Phenolic compounds in young leaves of pear (Pyrus communis), positive-mode targeted panel

Young leaves were sampled from pear trees in a germplasm collection, extracted in aqueous methanol and quantified by targeted LC-MS/MS against standards. This positive-ion panel measures flavonols and their glycosides plus hydroquinone, the phenol that pear glucosylates to form arbutin through an arbutin synthase.

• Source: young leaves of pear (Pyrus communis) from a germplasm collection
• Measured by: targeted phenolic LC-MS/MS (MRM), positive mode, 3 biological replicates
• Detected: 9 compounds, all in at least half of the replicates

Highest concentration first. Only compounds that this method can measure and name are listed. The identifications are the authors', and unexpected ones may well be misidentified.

rank	metabolite
1	Hydroquinone
2	Rutin
3	Kaempferol 3'-O-rutinoside
4	Isorhamnetin 3'-O-rutinoside
5	Quercetin 3'-O-galactoside
6	Kaempferol 3'-O-glucoside
7	Quercetin 3'-O-glucoside
8	Isorhamnetin 3'-O-glucoside
9	Laricitrin

Hydroquinone and rutin account for most of the measured compounds, followed by kaempferol and isorhamnetin rutinosides. Young pear leaves store large amounts of arbutin, so some of the free hydroquinone may come from arbutin breakdown during extraction.